U2AF65A (Splicing factor U2af large subunit A) in Arabidopsis thaliana

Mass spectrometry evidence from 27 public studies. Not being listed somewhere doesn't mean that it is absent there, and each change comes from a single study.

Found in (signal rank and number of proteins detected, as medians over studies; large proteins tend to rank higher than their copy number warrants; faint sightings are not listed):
- embryo  rank 300 of 1900 (1 study)
- mature pollen  rank 1200 of 3700 (1 study)
- shoot  rank 1600 of 5200 (4 studies, 680 to 2400)
- root  rank 2000 of 7100 (4 studies, 1400 to 2100)
- leaf  rank 1600 of 3800 (2 studies, 1200 to 2000)
- seedling  rank 2400 of 5000 (9 studies, middle half 1800 to 2700)
- cell suspension culture  rank 2600 of 4800 (1 study)
- seed  rank 3400 of 7800 (1 study)

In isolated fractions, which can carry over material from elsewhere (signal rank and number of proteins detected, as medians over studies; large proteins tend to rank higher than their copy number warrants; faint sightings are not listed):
- cell suspension culture, soluble fraction  rank 970 of 6000 (1 study)

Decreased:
- imbibed (48 h) vs after-ripened seeds, monosomal fraction, in seeds of Arabidopsis thaliana accession Cvi-0: 4.8x (n=3)
- var1-1 mutant vs wild type, under cold stress at 12 °C, in whole Arabidopsis thaliana plants: 1.5x (n=3)
- nitrogen starvation vs control with nitrogen, in Arabidopsis thaliana Col-0 plants: 2.3x (n=4)
- nitrogen starvation vs control with nitrogen, in atg8 nine-gene mutant, in Arabidopsis thaliana plants: 1.9x (n=4)

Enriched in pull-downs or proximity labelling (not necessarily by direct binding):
- NRPD1-3xFLAG pull-down vs nrpd1-3 mutant without tag, in anti-FLAG pull-downs from flowers of Arabidopsis thaliana: quantified only in NRPD1 WT (n=3)
- ACINUS-TurboID vs TurboID-YFP control, in streptavidin pull-downs from 10-day-old Arabidopsis thaliana seedlings: 9.4x (n=3)
- PININ-TurboID vs TurboID-YFP control, in streptavidin pull-downs from 10-day-old Arabidopsis thaliana seedlings: 5.5x (n=3)
- SR45-TurboID vs TurboID-YFP control, in streptavidin pull-downs from 10-day-old Arabidopsis thaliana seedlings: 18x (n=3)
- RSB-TurboID pull-down vs YFP-TurboID control, in streptavidin pull-downs from biotin-treated Arabidopsis thaliana seedlings expressing TurboID fusions: 8.5x (n=3)
- TurboID-ROP6 pull-down vs TurboID-YFP alone, both IAA-treated, in streptavidin pull-downs from 7-day-old Arabidopsis thaliana seedlings expressing TurboID-Venus-ROP6 vs streptavidin pull-downs from 7-day-old Arabidopsis thaliana seedlings expressing TurboID-YFP: 2.5x (n=3)